# Malate dehydrogenase, mitochondrial (mdh-2) in Caenorhabditis elegans [O02640]

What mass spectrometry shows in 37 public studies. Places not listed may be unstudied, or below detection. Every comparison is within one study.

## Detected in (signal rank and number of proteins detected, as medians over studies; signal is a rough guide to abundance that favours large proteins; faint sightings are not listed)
dauer larva; rank 17 of 3100 (1 study)
larva; rank 24 of 3300 (1 study)
gravid adult; rank 39 of 3400 (1 study)
whole worm; rank 27 of 1400 (1 study)
L4 larva; rank 58 of 3800 (2 studies, 33 to 83)
whole animal; rank 70 of 4700 (4 studies, 55 to 100)
whole organism; rank 68 of 4100 (6 studies, 12 to 450)
whole body; rank 98 of 4700 (11 studies, middle half 66 to 120)
whole body (Caenorhabditis elegans with Salmonella enterica); rank 27 of 320 (1 study)
intestine; rank 77 of 2100 (1 study)
adult worm; rank 77 of 2100 (1 study)
young adult; rank 110 of 3000 (4 studies, 52 to 340)
gonad; rank 120 of 2500 (1 study)
embryo; rank 120 of 1900 (1 study)
germline; rank 78 of 720 (1 study)

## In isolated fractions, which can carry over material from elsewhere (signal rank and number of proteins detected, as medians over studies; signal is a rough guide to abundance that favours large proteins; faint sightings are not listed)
whole-animal lysate, insoluble fraction; rank 24 of 2700 (1 study)
whole-animal lysate, soluble fraction; rank 30 of 4000 (1 study)
larva, soluble fraction; rank 18 of 790 (1 study)
whole animal, insoluble fraction; rank 77 of 3900 (1 study)
whole animal, polysomes; rank 150 of 2900 (1 study)
L4 larva, mitochondria; rank 240 of 5900 (1 study)

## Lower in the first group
day 6 vs day 0, wild type — insoluble protein aggregates from Caenorhabditis elegans — 3.6× (n=3)
day 15 vs day 1 of adulthood, wild type — whole adult C. elegans worms — 2.6× (n=4)

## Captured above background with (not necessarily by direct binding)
telomeric DNA (TTAGGC)n pull-down vs control DNA (AGGTCA)n pull-down — biotinylated DNA pull-downs from nuclear-enriched extracts of gravid adult Caenorhabditis elegans — 4.2× (n=8, technical repeats)
GCN-1 pull-down vs N2 control — GFP-Trap pull-downs from Caenorhabditis elegans — 2.9× (n=3)

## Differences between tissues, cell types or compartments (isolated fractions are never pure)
gonad vs intestine, single-worm tissue — Caenorhabditis elegans — 1.9× lower (n=6)
gonad vs intestine, tissue pooled from five worms — Caenorhabditis elegans — 2.6× lower (n=4)
gonad vs intestine — Caenorhabditis elegans — 3.5× lower (n=3)